**acsd-1 – 2-amino-3-carboxymuconate-6-semialdehyde decarboxylase, Caenorhabditis elegans [Q8T8B9]**

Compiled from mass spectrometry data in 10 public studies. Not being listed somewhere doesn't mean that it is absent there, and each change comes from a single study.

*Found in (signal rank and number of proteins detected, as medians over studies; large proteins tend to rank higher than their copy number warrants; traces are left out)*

whole body [rank 2300 of 5200 (6 studies, 1900 to 2900)]
whole organism [rank 2500 of 4500 (1 study)]
L4 larva [rank 3200 of 6000 (1 study)]
whole animal [rank 3200 of 5500 (2 studies, 2500 to 3800)]

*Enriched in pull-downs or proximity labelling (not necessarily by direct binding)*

streptavidin pull-downs of biotinylated proteins from whole Caenorhabditis elegans animals; DAF-16::TurboID pull-down vs control line pull-down, wild-type background: 70x (n=3)
streptavidin pull-downs of biotinylated proteins from whole Caenorhabditis elegans animals; DAF-16::TurboID pull-down in daf-2(e1370) vs control line pull-down: 86x (n=3)